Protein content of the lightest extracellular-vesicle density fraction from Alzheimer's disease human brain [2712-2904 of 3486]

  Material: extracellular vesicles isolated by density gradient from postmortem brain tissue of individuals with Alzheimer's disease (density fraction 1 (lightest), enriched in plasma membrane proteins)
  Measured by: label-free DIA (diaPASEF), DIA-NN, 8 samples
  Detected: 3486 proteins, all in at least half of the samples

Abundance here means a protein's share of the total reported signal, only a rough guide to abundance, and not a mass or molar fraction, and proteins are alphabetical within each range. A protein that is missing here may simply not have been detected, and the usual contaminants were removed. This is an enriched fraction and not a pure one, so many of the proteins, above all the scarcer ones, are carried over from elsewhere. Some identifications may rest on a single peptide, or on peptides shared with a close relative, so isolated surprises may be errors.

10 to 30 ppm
  ABCE1, ATP-binding cassette sub-family E member 1 [P61221]  usual location: cytoplasm and mitochondrion
  ABHD16A, Phosphatidylserine lipase ABHD16A [O95870]  usual location: membrane
  ABLIM2, Actin-binding LIM protein 2 [Q6H8Q1]  usual location: cytoplasm
  ACOT1, Acyl-coenzyme A thioesterase 1 [Q86TX2]  usual location: cytoplasm and cytosol
  ACSL4, Long-chain-fatty-acid--CoA ligase 4 [O60488]  usual location: mitochondrion and peroxisome
  ACTR3C/ACTR3B, Actin-related protein 3C [Q9C0K3]
  ADGRG1, Adhesion G-protein coupled receptor G1 [Q9Y653]  usual location: cell membrane and secreted
  ADGRL2, Adhesion G protein-coupled receptor L2 [O95490]  usual location: postsynaptic cell membrane
  AGAP2, Arf-GAP with GTPase, ANK repeat and PH domain-containing protein 2 [Q99490]  usual location: cytoplasm and nucleus
  AGFG1, Arf-GAP domain and FG repeat-containing protein 1 [P52594]  usual location: nucleus and cytoplasmic vesicle
  ALDH1B1, Aldehyde dehydrogenase X, mitochondrial [P30837]  usual location: mitochondrion
  ALS2, Alsin [Q96Q42]
  ARHGAP35, Rho GTPase-activating protein 35 [Q9NRY4]  usual location: cytoplasm and cytoskeleton
  ARHGEF2, Rho guanine nucleotide exchange factor 2 [Q92974]  usual location: cytoplasm and cytoskeleton
  ART3, Ecto-ADP-ribosyltransferase 3 [Q13508]  usual location: cell membrane
  ATG16L1, Autophagy-related protein 16-1 [Q676U5]  usual location: cytoplasm and preautophagosomal structure membrane
  ATG3, Ubiquitin-like-conjugating enzyme ATG3 [Q9NT62]  usual location: cytoplasm
  ATP11A, Phospholipid-transporting ATPase IH [P98196]  usual location: cell membrane and early endosome
  ATP11B, Phospholipid-transporting ATPase IF [Q9Y2G3]  usual location: recycling endosome membrane and early endosome
  BID, BH3-interacting domain death agonist [P55957]  usual location: cytoplasm and mitochondrion
  BPHL, Serine hydrolase BPHL [Q86WA6]  usual location: mitochondrion
  BROX, BRO1 domain-containing protein BROX [Q5VW32]  usual location: nucleus
  C1QB, Complement C1q subcomponent subunit B [P02746]  usual location: secreted and cell surface
  C2CD2, C2 domain-containing protein 2 [Q9Y426]  usual location: membrane
  C4BPA, C4b-binding protein alpha chain [P04003]  usual location: secreted
  CA8, Carbonic anhydrase-related protein [P35219]
  CACNB3, Voltage-dependent L-type calcium channel subunit beta-3 [P54284]  usual location: cytoplasm
  CACNG7, Voltage-dependent calcium channel gamma-7 subunit [P62955]  usual location: cell membrane
  CALD1, Caldesmon [Q05682]  usual location: cytoplasm and cytoskeleton
  CD99, CD99 antigen [P14209]  usual location: membrane
  CDH20, Cadherin-20 [Q9HBT6]  usual location: cell membrane
  CIB1, Calcium and integrin-binding protein 1 [Q99828]  usual location: membrane and cell membrane
  CLASP1, CLIP-associating protein 1 [Q7Z460]  usual location: cytoplasm and cytoskeleton
  CLDN5, Claudin-5 [O00501]  usual location: cell junction and tight junction
  CMTM6, CKLF-like MARVEL transmembrane domain-containing protein 6 [Q9NX76]  usual location: cell membrane and early endosome membrane
  COASY, Bifunctional coenzyme A synthase [Q13057]  usual location: cytoplasm and mitochondrion
  COPS7B, COP9 signalosome complex subunit 7b [Q9H9Q2]  usual location: cytoplasm and nucleus
  CPVL, Probable serine carboxypeptidase CPVL [Q9H3G5]
  CSNK1A1, Casein kinase I isoform alpha [P48729]  usual location: cytoplasm and cytoskeleton
  DCTN5, Dynactin subunit 5 [Q9BTE1]  usual location: cytoplasm and cytoskeleton
  DDX1, ATP-dependent RNA helicase DDX1 [Q92499]  usual location: nucleus and cytoplasm
  DHX15, ATP-dependent RNA helicase DHX15 [O43143]  usual location: nucleus and nucleolus
  DNAJA4, DnaJ homolog subfamily A member 4 [Q8WW22]  usual location: membrane
  DNAJB11, DnaJ homolog subfamily B member 11 [Q9UBS4]  usual location: endoplasmic reticulum
  DOCK10, Dedicator of cytokinesis protein 10 [Q96BY6]  usual location: nucleus and cytoplasm
  DPP9, Dipeptidyl peptidase 9 [Q86TI2]  usual location: cytoplasm and cytosol
  DTNA, Dystrobrevin alpha [Q9Y4J8]  usual location: cytoplasm and synapse
  EIF2S2, Eukaryotic translation initiation factor 2 subunit 2 [P20042]  usual location: cytoplasm and cytosol
  EIF3I, Eukaryotic translation initiation factor 3 subunit I [Q13347]  usual location: cytoplasm
  ELAPOR1, Endosome/lysosome-associated apoptosis and autophagy regulator 1 [Q6UXG2]  usual location: cell membrane and late endosome membrane
  ELMO1, Engulfment and cell motility protein 1 [Q92556]  usual location: cytoplasm and cell membrane
  EMC2, ER membrane protein complex subunit 2 [Q15006]  usual location: endoplasmic reticulum
  ENPP5, Ectonucleotide pyrophosphatase/phosphodiesterase family member 5 [Q9UJA9]  usual location: secreted and membrane
  ERC2/ERC1, ERC protein 2 [O15083]  usual location: cytoplasm and synapse
  ERGIC1, Endoplasmic reticulum-Golgi intermediate compartment protein 1 [Q969X5]  usual location: endoplasmic reticulum and Golgi
  ERLIN1, Erlin-1 [O75477]  usual location: endoplasmic reticulum
  FAM162A, Protein FAM162A [Q96A26]  usual location: mitochondrion
  FARSA, Phenylalanine--tRNA ligase alpha subunit [Q9Y285]  usual location: cytoplasm
  FBLN5, Fibulin-5 [Q9UBX5]  usual location: secreted and extracellular space
  FBP1, Fructose-1,6-bisphosphatase 1 [P09467]
  FBXL16, F-box/LRR-repeat protein 16 [Q8N461]
  FBXO44, F-box only protein 44 [Q9H4M3]
  FN1, Fibronectin [P02751]  usual location: secreted and extracellular space
  GALNT16, Polypeptide N-acetylgalactosaminyltransferase 16 [Q8N428]  usual location: Golgi
  GGPS1, Geranylgeranyl pyrophosphate synthase [O95749]  usual location: cytoplasm and perinuclear region
  GRM4, Metabotropic glutamate receptor 4 [Q14833]  usual location: cell membrane
  GYG2, Glycogenin-2 [O15488]  usual location: cytoplasm and nucleus
  HECTD3, E3 ubiquitin-protein ligase HECTD3 [Q5T447]  usual location: cytoplasm and perinuclear region
  HM13, Signal peptide peptidase [Q8TCT9]  usual location: endoplasmic reticulum and membrane
  HOMER1, Homer protein homolog 1 [Q86YM7]  usual location: cytoplasm and postsynaptic density
  HTT, Huntingtin [P42858]  usual location: cytoplasm and nucleus
  IDE, Insulin-degrading enzyme [P14735]  usual location: cytoplasm and cytosol
  IGKV4-1, Immunoglobulin kappa variable 4-1 [P06312]  usual location: secreted and cell membrane
  IGSF11, Immunoglobulin superfamily member 11 [Q5DX21]  usual location: cell membrane
  IL6ST, Interleukin-6 receptor subunit beta [P40189]  usual location: cell membrane and secreted
  ITPK1, Inositol-tetrakisphosphate 1-kinase [Q13572]
  ITPKB, Inositol-trisphosphate 3-kinase B [P27987]  usual location: cytoplasm and cytoskeleton
  KCNC3, Voltage-gated potassium channel KCNC3 [Q14003]  usual location: cell membrane and presynaptic cell membrane
  KDELR1, ER lumen protein-retaining receptor 1 [P24390]  usual location: Golgi and cytoplasmic vesicle
  KIF21B/KIF21A, Kinesin-like protein KIF21B [O75037]  usual location: cytoplasm and cytoskeleton
  KLC2, Kinesin light chain 2 [Q9H0B6]  usual location: cytoplasm and cytoskeleton
  KPNA4, Importin subunit alpha-3 [O00629]  usual location: cytoplasm and nucleus
  LMAN1, Protein ERGIC-53 [P49257]  usual location: endoplasmic reticulum and Golgi
  LPCAT1, Lysophosphatidylcholine acyltransferase 1 [Q8NF37]  usual location: endoplasmic reticulum and Golgi
  LRG1, Leucine-rich alpha-2-glycoprotein [P02750]  usual location: secreted
  LRRC4B, Leucine-rich repeat-containing protein 4B [Q9NT99]  usual location: membrane and presynaptic cell membrane
  LRRFIP2, Leucine-rich repeat flightless-interacting protein 2 [Q9Y608]
  LSM1, U6 snRNA-associated Sm-like protein LSm1 [O15116]  usual location: cytoplasm and p-body
  M6PR, Cation-dependent mannose-6-phosphate receptor [P20645]  usual location: lysosome
  MADD, MAP kinase-activating death domain protein [Q8WXG6]  usual location: cell membrane and cytoplasm
  MAGI1, Membrane-associated guanylate kinase, WW and PDZ domain-containing protein 1 [Q96QZ7]  usual location: cell junction and tight junction
  MGST1, Microsomal glutathione S-transferase 1 [P10620]  usual location: endoplasmic reticulum and mitochondrion
  MLYCD, Malonyl-CoA decarboxylase, mitochondrial [O95822]  usual location: cytoplasm and mitochondrion
  MMGT1, ER membrane protein complex subunit 5 [Q8N4V1]  usual location: endoplasmic reticulum and Golgi
  MON1A, Vacuolar fusion protein MON1 homolog A [Q86VX9]
  MPDU1, Mannose-P-dolichol utilization defect 1 protein [O75352]  usual location: membrane
  MRC2, C-type mannose receptor 2 [Q9UBG0]  usual location: membrane
  MYCBP2, E3 ubiquitin-protein ligase MYCBP2 [O75592]  usual location: nucleus and cell projection
  NCL, Nucleolin [P19338]  usual location: nucleus and nucleolus
  NDUFA5, NADH dehydrogenase [ubiquinone] 1 alpha subcomplex subunit 5 [Q16718]  usual location: mitochondrion
  NDUFA6, NADH dehydrogenase [ubiquinone] 1 alpha subcomplex subunit 6 [P56556]  usual location: mitochondrion
  NDUFAF2, NADH dehydrogenase [ubiquinone] 1 alpha subcomplex assembly factor 2 [Q8N183]  usual location: mitochondrion
  NDUFC2, NADH dehydrogenase [ubiquinone] 1 subunit C2 [O95298]  usual location: mitochondrion
  NLGN1/NLGN2, Neuroligin-1 [Q8N2Q7]  usual location: cell membrane and postsynaptic density
  NOMO3/NOMO1/NOMO2, BOS complex subunit NOMO3 [P69849]  usual location: endoplasmic reticulum
  NRDC, Nardilysin [O43847]  usual location: mitochondrion and cell projection
  NRP1, Neuropilin-1 [O14786]  usual location: secreted and mitochondrion
  NRXN2/NRXN1, Neurexin-2-beta [P58401]  usual location: presynaptic cell membrane
  NUDCD3, NudC domain-containing protein 3 [Q8IVD9]
  NUDT2, Bis(5'-nucleosyl)-tetraphosphatase [asymmetrical] [P50583]
  ORM2, Alpha-1-acid glycoprotein 2 [P19652]  usual location: secreted
  OSBPL2, Oxysterol-binding protein-related protein 2 [Q9H1P3]  usual location: cytoplasm and cytosol
  OSTF1, Osteoclast-stimulating factor 1 [Q92882]  usual location: cytoplasm
  PABPC4, Polyadenylate-binding protein 4 [Q13310]  usual location: cytoplasm
  PBDC1, Protein PBDC1 [Q9BVG4]
  PIGS, GPI-anchor transamidase component PIGS [Q96S52]  usual location: endoplasmic reticulum
  PIK3CA, Phosphatidylinositol 4,5-bisphosphate 3-kinase catalytic subunit alpha isoform [P42336]
  PLD2, Phospholipase D2 [O14939]  usual location: cell membrane
  PMPCA, Mitochondrial-processing peptidase subunit alpha [Q10713]  usual location: mitochondrion
  PNPLA6, Patatin-like phospholipase domain-containing protein 6 [Q8IY17]  usual location: endoplasmic reticulum
  PPP1R1B, Protein phosphatase 1 regulatory subunit 1B [Q9UD71]  usual location: cytoplasm
  PPP1R21, Protein phosphatase 1 regulatory subunit 21 [Q6ZMI0]  usual location: early endosome
  PPP2R2D, Serine/threonine-protein phosphatase 2A 55 kDa regulatory subunit B delta isoform [Q66LE6]  usual location: cytoplasm
  PRKAB2, 5'-AMP-activated protein kinase subunit beta-2 [O43741]
  PRKAR1B, cAMP-dependent protein kinase type I-beta regulatory subunit [P31321]  usual location: cell membrane
  PROM1, Prominin-1 [O43490]  usual location: apical cell membrane and cell projection
  PROS1, Vitamin K-dependent protein S [P07225]  usual location: secreted
  PTK2B, Protein-tyrosine kinase 2-beta [Q14289]  usual location: cytoplasm and perinuclear region
  PTPRT, Receptor-type tyrosine-protein phosphatase T [O14522]  usual location: membrane
  RABGAP1, Rab GTPase-activating protein 1 [Q9Y3P9]  usual location: cytoplasm and cytosol
  RAPGEF2, Rap guanine nucleotide exchange factor 2 [Q9Y4G8]  usual location: cytoplasm and perinuclear region
  RBBP7, Histone-binding protein RBBP7 [Q16576]  usual location: nucleus
  RCC2, Protein RCC2 [Q9P258]  usual location: nucleus and nucleolus
  RDH11, Retinol dehydrogenase 11 [Q8TC12]  usual location: endoplasmic reticulum
  REEP2, Receptor expression-enhancing protein 2 [Q9BRK0]  usual location: membrane
  RHEB, GTP-binding protein Rheb [Q15382]  usual location: endomembrane system and lysosome
  RIMS1, Regulating synaptic membrane exocytosis protein 1 [Q86UR5]  usual location: cell membrane and synapse
  RMDN3, Regulator of microtubule dynamics protein 3 [Q96TC7]  usual location: mitochondrion and cytoplasm
  RPL23, Large ribosomal subunit protein uL14 [P62829]  usual location: cytoplasm
  RPL24, Large ribosomal subunit protein eL24 [P83731]  usual location: cytoplasm
  RPL35A, Large ribosomal subunit protein eL33 [P18077]  usual location: cytoplasm
  RPL37A, Large ribosomal subunit protein eL43 [P61513]  usual location: cytoplasm
  RPS29, Small ribosomal subunit protein uS14 [P62273]  usual location: cytoplasm and cytosol
  RUSF1, RUS family member 1 [Q96GQ5]  usual location: membrane
  SARM1, NAD(+) hydrolase SARM1 [Q6SZW1]  usual location: cytoplasm and cell projection
  SAT2, Thialysine N-epsilon-acetyltransferase [Q96F10]  usual location: cytoplasm
  SCAMP4, Secretory carrier-associated membrane protein 4 [Q969E2]  usual location: membrane
  SCFD1, Sec1 family domain-containing protein 1 [Q8WVM8]  usual location: cytoplasm and endoplasmic reticulum
  SCLY, Selenocysteine lyase [Q96I15]  usual location: cytoplasm and cytosol
  SCRN3, Secernin-3 [Q0VDG4]
  SDK2, Protein sidekick-2 [Q58EX2]  usual location: cell membrane and synapse
  SERPIND1, Heparin cofactor 2 [P05546]
  SF3B3, Splicing factor 3B subunit 3 [Q15393]  usual location: nucleus
  SFXN5, Sideroflexin-5 [Q8TD22]  usual location: mitochondrion
  SH3KBP1, SH3 domain-containing kinase-binding protein 1 [Q96B97]  usual location: cytoplasm and cytoskeleton
  SKIC8, Superkiller complex protein 8 [Q9GZS3]  usual location: nucleus and cytoplasm
  SLC20A2, Sodium-dependent phosphate transporter 2 [Q08357]  usual location: cell membrane and apical cell membrane
  SLC25A1, Tricarboxylate transport protein, mitochondrial [P53007]  usual location: mitochondrion
  SLC5A6, Sodium-dependent multivitamin transporter [Q9Y289]  usual location: cell membrane and apical cell membrane
  SNRNP70, U1 small nuclear ribonucleoprotein 70 kDa [P08621]  usual location: nucleus and nucleoplasm
  SNRPF, Small nuclear ribonucleoprotein F [P62306]  usual location: cytoplasm and cytosol
  SNX12, Sorting nexin-12 [Q9UMY4]  usual location: membrane
  SPATA33, Spermatogenesis-associated protein 33 [Q96N06]  usual location: cytoplasm and cytosol
  STAM2/STAM, Signal transducing adapter molecule 2 [O75886]  usual location: cytoplasm and early endosome membrane
  STK38L, Serine/threonine-protein kinase 38-like [Q9Y2H1]  usual location: cytoplasm and cytoskeleton
  STRN3, Striatin-3 [Q13033]  usual location: cytoplasm and membrane
  SYNGR2, Synaptogyrin-2 [O43760]  usual location: cytoplasmic vesicle membrane and cytoplasmic vesicle
  SYNPO, Synaptopodin [Q8N3V7]  usual location: cytoplasm and cytoskeleton
  TAX1BP3, Tax1-binding protein 3 [O14907]  usual location: cytoplasm and nucleus
  TIAM2, Rho guanine nucleotide exchange factor TIAM2 [Q8IVF5]  usual location: cytoplasm and cell projection
  TMEM245, Transmembrane protein 245 [Q9H330]  usual location: membrane
  TMEM87A, Transmembrane protein 87A [Q8NBN3]  usual location: cell membrane and Golgi
  TMX2, Thioredoxin-related transmembrane protein 2 [Q9Y320]  usual location: endoplasmic reticulum and mitochondrion
  TNS2/TNS3/TNS1, Tensin-2 [Q63HR2]  usual location: cell junction and focal adhesion
  TP53I3, Quinone oxidoreductase PIG3 [Q53FA7]
  TRIM47, E3 ubiquitin-protein ligase TRIM47 [Q96LD4]  usual location: cytoplasm and nucleus
  TRNT1, CCA tRNA nucleotidyltransferase 1, mitochondrial [Q96Q11]  usual location: mitochondrion and cytoplasm
  TSR2, Pre-rRNA-processing protein TSR2 homolog [Q969E8]
  TTC9, Tetratricopeptide repeat protein 9A [Q92623]
  UBA5, Ubiquitin-like modifier-activating enzyme 5 [Q9GZZ9]  usual location: cytoplasm and nucleus
  UBFD1, Ubiquitin domain-containing protein UBFD1 [O14562]
  UBQLN1, Ubiquilin-1 [Q9UMX0]  usual location: cytoplasm and nucleus
  UCHL3, Ubiquitin carboxyl-terminal hydrolase isozyme L3 [P15374]  usual location: cytoplasm
  UQCRH, Cytochrome b-c1 complex subunit 6, mitochondrial [P07919]  usual location: mitochondrion
  USP46, Ubiquitin carboxyl-terminal hydrolase 46 [P62068]  usual location: cytoplasm
  USP9Y/USP9X, Ubiquitin carboxyl-terminal hydrolase 9Y [O00507]
  VNN1, Pantetheinase [O95497]  usual location: cell membrane
  VTA1, Vacuolar protein sorting-associated protein VTA1 homolog [Q9NP79]  usual location: cytoplasm and endosome membrane
  WDR17, WD repeat-containing protein 17 [Q8IZU2]
  XKR4, XK-related protein 4 [Q5GH76]  usual location: cell membrane
  XPO1, Exportin-1 [O14980]  usual location: cytoplasm and nucleus
  XPR1, Solute carrier family 53 member 1 [Q9UBH6]  usual location: cell membrane
  ZDHHC14, Palmitoyltransferase ZDHHC14 [Q8IZN3]  usual location: endoplasmic reticulum and Golgi